== Oryza sativa Os02g0611400 (Os02g0611400 protein) ==

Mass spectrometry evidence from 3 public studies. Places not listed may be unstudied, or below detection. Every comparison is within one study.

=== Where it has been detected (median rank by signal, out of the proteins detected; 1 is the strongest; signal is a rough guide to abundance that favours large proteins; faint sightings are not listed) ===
leaf [#2900 of 7000 (2 studies, 2600 to 3100)]
shoot [#2500 of 4300 (1 study)]
seed [#3100 of 6000 (1 study)]
shoot (Oryza sativa with Rhizoctonia solani) [#2600 of 4300 (1 study)]